Drosophila melanogaster Rbp1-like, Rbp1-like, isoform B

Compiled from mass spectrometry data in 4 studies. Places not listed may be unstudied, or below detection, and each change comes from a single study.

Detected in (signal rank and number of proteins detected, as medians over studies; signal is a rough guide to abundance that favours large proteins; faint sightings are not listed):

• prepupa — #1000 of 6900 (1 study)
• head — #1100 of 3800 (1 study)
• male accessory gland — #830 of 1600 (1 study)

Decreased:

• dissected guts of adult female Drosophila melanogaster; P. entomophila infection (16 h) vs uninfected: 1.7x (n=5)